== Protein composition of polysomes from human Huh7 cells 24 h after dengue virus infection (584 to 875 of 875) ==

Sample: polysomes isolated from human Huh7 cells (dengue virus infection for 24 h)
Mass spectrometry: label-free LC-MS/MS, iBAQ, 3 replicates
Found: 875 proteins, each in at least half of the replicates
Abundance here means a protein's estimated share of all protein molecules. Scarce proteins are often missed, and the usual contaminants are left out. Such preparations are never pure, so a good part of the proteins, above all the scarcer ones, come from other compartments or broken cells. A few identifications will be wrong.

Gene	Description	Amount (ppm)	Known location
RANGAP1	Ran GTPase-activating protein 1	14	cytoplasm and nucleus
GANAB	Neutral alpha-glucosidase AB	14	endoplasmic reticulum and Golgi
GNL2	Nucleolar GTP-binding protein 2	14	nucleus and nucleolus
DDX55	ATP-dependent RNA helicase DDX55	14	nucleus and nucleoplasm
RBM3	RNA-binding protein 3	14	nucleus and cytoplasm
SF3B1	Splicing factor 3B subunit 1	14	nucleus
ARRB1	Beta-arrestin-1	13	cytoplasm and nucleus
EIF4G1	Eukaryotic translation initiation factor 4 gamma 1	13	cytoplasm and nucleus
PRRC2C	Protein PRRC2C	13	cytoplasm and stress granule
SREK1	Splicing regulatory glutamine/lysine-rich protein 1	13	nucleus
POP1	Ribonucleases P/MRP protein subunit POP1	13	nucleus and nucleolus
P4HA1	Prolyl 4-hydroxylase subunit alpha-1	13	endoplasmic reticulum
MCM6	DNA replication licensing factor MCM6	13	nucleus and chromosome
ZNF648	Zinc finger protein 648	13	nucleus
CNFN	Cornifelin	13	cytoplasm
DAD1	Dolichyl-diphosphooligosaccharide--protein glycosyltransferase subunit DAD1	13	endoplasmic reticulum
TOP2A	DNA topoisomerase 2-alpha	13	cytoplasm and nucleus
IQGAP1	Ras GTPase-activating-like protein IQGAP1	13	cell membrane and nucleus
IQGAP3	Ras GTPase-activating-like protein IQGAP3	13	
TCP1	T-complex protein 1 subunit alpha	12	cytoplasm and cytosol
GGA1/STOML2	ADP-ribosylation factor-binding protein GGA1	12	Golgi and endosome membrane
FEN1	Flap endonuclease 1	12	nucleus and nucleolus
MTCH2	Mitochondrial carrier homolog 2	12	mitochondrion
CASK	Peripheral plasma membrane protein CASK	12	nucleus and cytoplasm
SLC39A7	Zinc transporter SLC39A7	12	endoplasmic reticulum and Golgi
LRRFIP2	Leucine-rich repeat flightless-interacting protein 2	12	
CBX8	Chromobox protein homolog 8	12	nucleus
SF3B2	Splicing factor 3B subunit 2	12	nucleus
MVB12A	Multivesicular body subunit 12A	12	cytoplasm and nucleus
ERLIN1	Erlin-1	11	endoplasmic reticulum
RAB11B	Ras-related protein Rab-11B	11	recycling endosome membrane and cytoplasmic vesicle
MLEC	Malectin	11	endoplasmic reticulum
RGPD3/RGPD4/RGPD8/…	RanBP2-like and GRIP domain-containing protein 3	11	
PSPC1	Paraspeckle component 1	11	nucleus and nucleolus
GNB1L	Guanine nucleotide-binding protein subunit beta-like protein 1	11	cytoplasm and nucleus
TFEB	Transcription factor EB	11	nucleus and cytoplasm
FLOT2	Flotillin-2	11	cell membrane and membrane
CAND1	Cullin-associated NEDD8-dissociated protein 1	11	cytoplasm and nucleus
DECR1/CYP2A13	2,4-dienoyl-CoA reductase [(3E)-enoyl-CoA-producing], mitochondrial	11	mitochondrion
EIF2B4	Translation initiation factor eIF2B subunit delta	11	cytoplasm and cytosol
MTREX	Exosome RNA helicase MTR4	10	nucleus and nucleoplasm
ATP6V0D1	V-type proton ATPase subunit d 1	10	membrane and lysosome
SRPK1	SRSF protein kinase 1	10	cytoplasm and nucleus
MIXL1	Homeobox protein MIXL1	10	nucleus
TRMT10C	tRNA methyltransferase 10 homolog C	10	mitochondrion
DDX50	ATP-dependent RNA helicase DDX50	10	nucleus and nucleolus
TOMM22	Mitochondrial import receptor subunit TOM22 homolog	10	mitochondrion
MRPS27/IP6K1	Small ribosomal subunit protein mS27	10	cytoplasm and mitochondrion
SUMO1	Small ubiquitin-related modifier 1	10	nucleus and cytoplasm
ITGB1	Integrin beta-1	9.9	cell membrane and cell projection
ZNF638	Zinc finger protein 638	9.7	nucleus
EIF2S1	Eukaryotic translation initiation factor 2 subunit 1	9.7	cytoplasm and stress granule
HSP90AB2P	Putative heat shock protein HSP 90-beta 2	9.7	cytoplasm
MCM3	DNA replication licensing factor MCM3	9.6	nucleus and chromosome
AATF	Protein AATF	9.6	nucleus and nucleolus
EDF1	Endothelial differentiation-related factor 1	9.6	cytoplasm and nucleus
LAMTOR2	Ragulator complex protein LAMTOR2	9.6	late endosome membrane and lysosome
DDX39A	ATP-dependent RNA helicase DDX39A	9.4	nucleus and cytoplasm
PLS3	Plastin-3	9.4	cytoplasm
BOP1	Ribosome biogenesis protein BOP1	9.4	nucleus and nucleolus
NOL10	Nucleolar protein 10	9.4	nucleus and nucleolus
DPM1	Dolichol-phosphate mannosyltransferase subunit 1	9.4	endoplasmic reticulum
TUBB4A	Tubulin beta-4A chain	9.3	cytoplasm and cytoskeleton
GNAT1	Guanine nucleotide-binding protein G(t) subunit alpha-1	9.2	cell projection and cilium
RAD17/ATP5PD	Cell cycle checkpoint protein RAD17	9.2	nucleus and chromosome
TRMT1L	tRNA (guanine(27)-N(2))-dimethyltransferase	9.2	nucleus and nucleolus
XRCC5	X-ray repair cross-complementing protein 5	9	nucleus and nucleolus
GNB1	Guanine nucleotide-binding protein G(I)/G(S)/G(T) subunit beta-1	8.8	
NUP42	Nucleoporin NUP42	8.6	nucleus and nuclear pore complex
EIF3M	Eukaryotic translation initiation factor 3 subunit M	8.6	cytoplasm
FLNC	Filamin-C	8.6	cytoplasm and membrane
CALM2	Calmodulin	8.6	
NXF1	Nuclear RNA export factor 1	8.6	nucleus and nucleoplasm
ATXN10	Ataxin-10	8.5	cytoplasm and perinuclear region
AGO2/AGO3	Protein argonaute-2	8.4	cytoplasm and p-body
SLC3A2	Amino acid transporter heavy chain SLC3A2	8.3	apical cell membrane and cell membrane
NUMA1	Nuclear mitotic apparatus protein 1	8.2	nucleus and nucleoplasm
SRPRA	Signal recognition particle receptor subunit alpha	8.1	endoplasmic reticulum
NAP1L4	Nucleosome assembly protein 1-like 4	8.1	nucleus and cytoplasm
SLC6A20	Sodium- and chloride-dependent transporter XTRP3	8	apical cell membrane
PPP1R12A	Protein phosphatase 1 regulatory subunit 12A	7.9	cytoplasm and cytoskeleton
CLGN	Calmegin	7.8	endoplasmic reticulum
SMARCC1	SWI/SNF complex subunit SMARCC1	7.8	nucleus and cytoplasm
MTA2	Metastasis-associated protein MTA2	7.8	nucleus
WFS1	Wolframin	7.7	endoplasmic reticulum and cytoplasmic vesicle
IQGAP2	Ras GTPase-activating-like protein IQGAP2	7.7	
LIMA1	LIM domain and actin-binding protein 1	7.7	cytoplasm and cell junction
MAP4	Microtubule-associated protein 4	7.6	cytoplasm and cytoskeleton
MKI67	Proliferation marker protein Ki-67	7.6	chromosome and nucleus
FXR1	RNA-binding protein FXR1	7.6	cytoplasm and cytoplasmic ribonucleoprotein granule
ALDH3A2	Aldehyde dehydrogenase family 3 member A2	7.5	microsome membrane and endoplasmic reticulum
NCBP1	Nuclear cap-binding protein subunit 1	7.5	nucleus and cytoplasm
RAN	GTP-binding nuclear protein Ran	7.5	nucleus and cytoplasm
NCLN	BOS complex subunit NCLN	7.4	endoplasmic reticulum
SSR1	Translocon-associated protein subunit alpha	7.4	endoplasmic reticulum
LAMP1	Lysosome-associated membrane glycoprotein 1	7.4	lysosome and endosome membrane
SFXN1	Sideroflexin-1	7.4	mitochondrion
FAM120A	Constitutive coactivator of PPAR-gamma-like protein 1	7.3	cytoplasm and cell membrane
HNRNPDL	Heterogeneous nuclear ribonucleoprotein D-like	7.3	nucleus and cytoplasm
THOC3	THO complex subunit 3	7.3	nucleus
LRPAP1	Alpha-2-macroglobulin receptor-associated protein	7.3	rough endoplasmic reticulum lumen and endoplasmic reticulum
SNRPA1	U2 small nuclear ribonucleoprotein A'	7.2	nucleus
MAK16	Protein MAK16 homolog	7.2	nucleus and nucleolus
MTNR1A	Melatonin receptor type 1A	7.2	cell membrane
LARP4B	La-related protein 4B	7.2	cytoplasm and cytosol
PSMC5	26S proteasome regulatory subunit 8	7.1	cytoplasm and nucleus
LARP7	La-related protein 7	7.1	nucleus and nucleoplasm
MYH14	Myosin-14	7	
UBAP2L	Ubiquitin-associated protein 2-like	7	nucleus and chromosome
TAF5	Transcription initiation factor TFIID subunit 5	6.9	nucleus
WDR5	WD repeat-containing protein 5	6.9	nucleus
CEBPZ	CCAAT/enhancer-binding protein zeta	6.9	nucleus
TWNK/IL4I1	Twinkle mtDNA helicase	6.8	mitochondrion
NOC2L	Nucleolar complex protein 2 homolog	6.7	nucleus and nucleoplasm
COPB1	Coatomer subunit beta	6.7	cytoplasm and Golgi
AGRN/PLOD2	Agrin	6.6	secreted and extracellular space
HADHB/MFAP4	Trifunctional enzyme subunit beta, mitochondrial	6.6	mitochondrion and endoplasmic reticulum
CKB	Creatine kinase B-type	6.5	cytoplasm and cytosol
CCT7	T-complex protein 1 subunit eta	6.4	cytoplasm
ACADVL/COMP	Very long-chain specific acyl-CoA dehydrogenase, mitochondrial	6.2	mitochondrion
SMPD4	Sphingomyelin phosphodiesterase 4	6.2	endoplasmic reticulum and Golgi
FLII	Protein flightless-1 homolog	6.2	nucleus and cytoplasm
RPL7L1	Ribosomal protein uL30-like	6.2	
TRIP12	E3 ubiquitin-protein ligase TRIP12	6.2	nucleus and nucleoplasm
SF3B4	Splicing factor 3B subunit 4	6.1	nucleus
CPSF6	Cleavage and polyadenylation specificity factor subunit 6	6.1	nucleus and nucleoplasm
EMC9/MRPL11	ER membrane protein complex subunit 9	6	endoplasmic reticulum
TM9SF3	Transmembrane 9 superfamily member 3	5.8	membrane
PRP4K	Serine/threonine-protein kinase PRP4 homolog	5.8	nucleus and chromosome
GLIS2	Zinc finger protein GLIS2	5.8	nucleus and cytoplasm
GTF3A	Transcription factor IIIA	5.6	nucleus
SEC61B	Protein transport protein Sec61 subunit beta	5.6	endoplasmic reticulum
SRPRB	Signal recognition particle receptor subunit beta	5.5	endoplasmic reticulum
TRIM56	E3 ubiquitin-protein ligase TRIM56	5.4	cytoplasm
GFPT1	Glutamine--fructose-6-phosphate aminotransferase [isomerizing] 1	5.4	
NOC4L	Nucleolar complex protein 4 homolog	5.4	nucleus and nucleolus
VCP	Transitional endoplasmic reticulum ATPase	5.4	cytoplasm and cytosol
MDC1	Mediator of DNA damage checkpoint protein 1	5.4	nucleus and chromosome
EHD4	EH domain-containing protein 4	5.3	early endosome membrane and recycling endosome membrane
RUVBL2	RuvB-like 2	5.2	nucleus and nucleoplasm
MYO18A	Unconventional myosin-XVIIIa	5.2	Golgi and cytoplasm
CTTN	Src substrate cortactin	5.2	cytoplasm and cytoskeleton
IMMT	MICOS complex subunit MIC60	5.2	mitochondrion
PES1	Pescadillo homolog	5.2	nucleus and nucleolus
COL5A2	Collagen alpha-2(V) chain	5.2	secreted and extracellular space
SLC25A24	Mitochondrial adenyl nucleotide antiporter SLC25A24	5.1	mitochondrion
VSIR	V-type immunoglobulin domain-containing suppressor of T-cell activation	5.1	cell membrane
EPB41L5	Band 4.1-like protein 5	5	cytoplasm and cell junction
GEMIN4	Gem-associated protein 4	5	cytoplasm and nucleus
TCAF1	TRPM8 channel-associated factor 1	4.9	cell membrane
PSMC2	26S proteasome regulatory subunit 7	4.9	cytoplasm
TMED9	Transmembrane emp24 domain-containing protein 9	4.9	endoplasmic reticulum and Golgi
CCAR2	Cell cycle and apoptosis regulator protein 2	4.8	nucleus and cytoplasm
THOC5	THO complex subunit 5	4.8	nucleus and cytoplasm
LAMB1	Laminin subunit beta-1	4.8	secreted and extracellular space
EHD1	EH domain-containing protein 1	4.8	recycling endosome membrane and early endosome membrane
TBL3	Transducin beta-like protein 3	4.8	nucleus and nucleolus
IKBIP	Inhibitor of nuclear factor kappa-B kinase-interacting protein	4.7	endoplasmic reticulum
GCHFR/PRDX3	GTP cyclohydrolase 1 feedback regulatory protein	4.7	nucleus and cytoplasm
RBM25	RNA-binding protein 25	4.7	nucleus and cytoplasm
NUP93	Nuclear pore complex protein Nup93	4.7	nucleus and nuclear pore complex
CSNK1D/IDH2	Casein kinase I isoform delta	4.7	cytoplasm and nucleus
U2SURP	U2 snRNP-associated SURP motif-containing protein	4.7	nucleus
UTP18	U3 small nucleolar RNA-associated protein 18 homolog	4.7	nucleus and nucleolus
PIGU	GPI-anchor transamidase component PIGU	4.6	endoplasmic reticulum
RFC3	Replication factor C subunit 3	4.6	nucleus
DPYSL3	Dihydropyrimidinase-related protein 3	4.6	cytoplasm and cell projection
GCN1	Stalled ribosome sensor GCN1	4.5	cytoplasm
ZC3H4	Zinc finger CCCH domain-containing protein 4	4.4	chromosome
ITGAV	Integrin alpha-V	4.4	cell membrane and cell junction
RBM15	RNA-binding protein 15	4.4	nucleus and nucleoplasm
DNAJA1	DnaJ homolog subfamily A member 1	4.4	membrane and cytoplasm
ANXA11	Annexin A11	4.4	cytoplasm and melanosome
AP1G1	AP-1 complex subunit gamma-1	4.3	Golgi and cytoplasmic vesicle
NOP9	Nucleolar protein 9	4.3	
DNASE2	Deoxyribonuclease-2-alpha	4.3	lysosome
LAMTOR5	Ragulator complex protein LAMTOR5	4.2	lysosome and cytoplasm
TCIRG1	V-type proton ATPase 116 kDa subunit a 3	4.2	membrane
XRCC1	DNA repair protein XRCC1	4.2	nucleus and chromosome
FASN	Fatty acid synthase	4.1	cytoplasm and melanosome
PSMC3	26S proteasome regulatory subunit 6A	4.1	cytoplasm and nucleus
PSMC1	26S proteasome regulatory subunit 4	4.1	cytoplasm and nucleus
CSE1L	Exportin-2	4.1	cytoplasm and nucleus
DNAJC11	DnaJ homolog subfamily C member 11	4	mitochondrion
PSMD13	26S proteasome non-ATPase regulatory subunit 13	4	
CYP51A1	Lanosterol 14-alpha demethylase	4	endoplasmic reticulum and microsome membrane
AHCTF1	Protein ELYS	4	cytoplasm and nucleus
BMS1	Ribosome biogenesis protein BMS1 homolog	4	nucleus and nucleolus
P4HB	Protein disulfide-isomerase	3.9	endoplasmic reticulum and melanosome
TRAF1	TNF receptor-associated factor 1	3.9	
DYNC1H1	Cytoplasmic dynein 1 heavy chain 1	3.8	cytoplasm and cytoskeleton
CYB5R3/GSR	NADH-cytochrome b5 reductase 3	3.8	endoplasmic reticulum and mitochondrion
PSMC4	26S proteasome regulatory subunit 6B	3.8	cytoplasm and nucleus
DYNC2I2/DNAJA3	Cytoplasmic dynein 2 intermediate chain 2	3.8	cytoplasm and cytoskeleton
PDIA3	Protein disulfide-isomerase A3	3.8	endoplasmic reticulum and melanosome
PHGDH	D-3-phosphoglycerate dehydrogenase	3.7	
IL2RG	Cytokine receptor common subunit gamma	3.7	cell membrane and cell surface
CLPTM1	Putative lipid scramblase CLPTM1	3.6	membrane
SMARCA5	SWI/SNF-related matrix-associated actin-dependent regulator of chromatin subfamily A member 5	3.6	nucleus and chromosome
DNAJC10	DnaJ homolog subfamily C member 10	3.6	endoplasmic reticulum
TOR4A	Torsin-4A	3.6	membrane
ITGAM	Integrin alpha-M	3.5	cell membrane and membrane raft
TAGLN2	Transgelin-2	3.5	
KPNB1	Importin subunit beta-1	3.4	cytoplasm and nucleus
POR	NADPH--cytochrome P450 reductase	3.4	endoplasmic reticulum
RANBP2	E3 SUMO-protein ligase RanBP2	3.4	nucleus and nuclear pore complex
SCFD1	Sec1 family domain-containing protein 1	3.4	cytoplasm and endoplasmic reticulum
IPO4	Importin-4	3.4	cytoplasm and nucleus
SUGP2	SURP and G-patch domain-containing protein 2	3.3	nucleus
P4HA2	Prolyl 4-hydroxylase subunit alpha-2	3.2	endoplasmic reticulum
NUP98	Nuclear pore complex protein Nup98-Nup96	3.2	nucleus and nuclear pore complex
NUP188	Nucleoporin NUP188	3.2	nucleus and nuclear pore complex
CCT8	T-complex protein 1 subunit theta	3.2	cytoplasm and cytoskeleton
ERLEC1	Endoplasmic reticulum lectin 1	3.2	endoplasmic reticulum
PWP2	Periodic tryptophan protein 2 homolog	3.2	nucleus and nucleolus
EGFR	Epidermal growth factor receptor	3.1	cell membrane and endoplasmic reticulum
SNW1	SNW domain-containing protein 1	3.1	nucleus
DYNC1LI1	Cytoplasmic dynein 1 light intermediate chain 1	3.1	cytoplasm and chromosome
FAF2	FAS-associated factor 2	3.1	cytoplasm and lipid droplet
GOPC/MRPL47	Golgi-associated PDZ and coiled-coil motif-containing protein	3.1	cytoplasm and Golgi
LMO7	LIM domain only protein 7	3	
MAP7D1	MAP7 domain-containing protein 1	2.9	cytoplasm and cytoskeleton
UBR2	E3 ubiquitin-protein ligase UBR2	2.9	nucleus and chromosome
EIF2S2	Eukaryotic translation initiation factor 2 subunit 2	2.9	cytoplasm and cytosol
PUM3	Pumilio homolog 3	2.8	nucleus and nucleolus
TRIM28	Transcription intermediary factor 1-beta	2.8	nucleus
SON	Protein SON	2.8	nucleus
TOM1	Target of Myb1 membrane trafficking protein	2.8	cytoplasm and endosome membrane
PSMC6	26S proteasome regulatory subunit 10B	2.7	cytoplasm and nucleus
GLYR1	Cytokine-like nuclear factor N-PAC	2.7	nucleus and chromosome
CPSF1	Cleavage and polyadenylation specificity factor subunit 1	2.7	nucleus and nucleoplasm
LAMC1	Laminin subunit gamma-1	2.7	secreted and extracellular space
MT1G	Metallothionein-1G	2.6	
STRAP	Serine-threonine kinase receptor-associated protein	2.6	cytoplasm and nucleus
LMNB1	Lamin-B1	2.6	nucleus
PNKP	Bifunctional polynucleotide phosphatase/kinase	2.5	nucleus and chromosome
GLRX3	Glutaredoxin-3	2.5	cytoplasm and cytosol
DDX47	Probable ATP-dependent RNA helicase DDX47	2.5	nucleus and nucleolus
NUP214	Nuclear pore complex protein Nup214	2.5	nucleus and nuclear pore complex
ZNF341	Zinc finger protein 341	2.4	nucleus
TAF4	Transcription initiation factor TFIID subunit 4	2.4	nucleus
TMED4	Transmembrane emp24 domain-containing protein 4	2.4	endoplasmic reticulum
PCM1	Pericentriolar material 1 protein	2.3	cytoplasm and cytoskeleton
NOMO2/NOMO3	BOS complex subunit NOMO2	2.2	endoplasmic reticulum
MVP	Major vault protein	2.2	cytoplasm and nucleus
UMOD	Uromodulin	2.2	apical cell membrane and basolateral cell membrane
LMNA	Prelamin-A/C	2	nucleus and nucleoplasm
ZC3H7A	Zinc finger CCCH domain-containing protein 7A	2	nucleus
TRPM8	Transient receptor potential cation channel subfamily M member 8	2	cell membrane and membrane raft
AP2B1	AP-2 complex subunit beta	2	cell membrane and membrane
EIF5B	Eukaryotic translation initiation factor 5B	2	cytoplasm
GTF2I	General transcription factor II-I	2	cytoplasm and nucleus
TPP2	Tripeptidyl-peptidase 2	1.9	cytoplasm and nucleus
PLEC	Plectin	1.9	cytoplasm and cytoskeleton
PPP2CB	Serine/threonine-protein phosphatase 2A catalytic subunit beta isoform	1.9	cytoplasm and nucleus
EMC1	ER membrane protein complex subunit 1	1.8	endoplasmic reticulum
ENO1	Alpha-enolase	1.8	cytoplasm and cell membrane
ATP2B1	Plasma membrane calcium-transporting ATPase 1	1.7	cell membrane and basolateral cell membrane
PIGT	GPI-anchor transamidase component PIGT	1.6	endoplasmic reticulum
AHNAK	Neuroblast differentiation-associated protein AHNAK	1.6	nucleus
TCERG1	Transcription elongation regulator 1	1.6	nucleus
BUB1B	Mitotic checkpoint serine/threonine-protein kinase BUB1 beta	1.6	cytoplasm and nucleus
GTF3C3	General transcription factor 3C polypeptide 3	1.5	nucleus
SRM	Spermidine synthase	1.4	
PDCD1/PDK1	Programmed cell death protein 1	1.4	cell membrane
TNPO3	Transportin-3	1.3	nucleus and cytoplasm
GTF3C1	General transcription factor 3C polypeptide 1	1.3	nucleus
ATIC	Bifunctional purine biosynthesis protein ATIC	1.3	cytoplasm and cytosol
PRDX6	Peroxiredoxin-6	1.2	cytoplasm and lysosome
FKBP4	Peptidyl-prolyl cis-trans isomerase FKBP4	1.2	cytoplasm and cytosol
CPSF2	Cleavage and polyadenylation specificity factor subunit 2	1.2	nucleus
GIGYF2	GRB10-interacting GYF protein 2	1.1	
POLR1A	DNA-directed RNA polymerase I subunit RPA1	1.1	nucleus and nucleolus
ANXA6	Annexin A6	1	cytoplasm and melanosome
LIFR	Leukemia inhibitory factor receptor	1	cell membrane and secreted
ANKHD1	Ankyrin repeat and KH domain-containing protein 1	1	cytoplasm
MDN1	Midasin	0.93	nucleus and nucleolus
CSDE1	Cold shock domain-containing protein E1	0.91	cytoplasm and stress granule
COL4A2	Collagen alpha-2(IV) chain	0.86	secreted and extracellular space
TAF1	Transcription initiation factor TFIID subunit 1	0.85	nucleus
TLN1	Talin-1	0.84	cell projection and ruffle membrane
STIP1	Stress-induced-phosphoprotein 1	0.78	cytoplasm and nucleus
HCFC1	Host cell factor 1	0.7	cytoplasm and nucleus
DPP4	Dipeptidyl peptidase 4	0.67	secreted and cell membrane
AHR	Aryl hydrocarbon receptor	0.63	cytoplasm and nucleus
UGGT1	UDP-glucose:glycoprotein glucosyltransferase 1	0.62	endoplasmic reticulum
TPR	Nucleoprotein TPR	0.51	nucleus and nuclear pore complex
LAMA5	Laminin subunit alpha-5	0.47	secreted and extracellular space
DMD	Dystrophin	0.33	cell membrane and sarcolemma
CISH	Cytokine-inducible SH2-containing protein	0.33	
DST	Dystonin	0.2	cytoplasm and cytoskeleton
TTN	Titin	0.11	cytoplasm and nucleus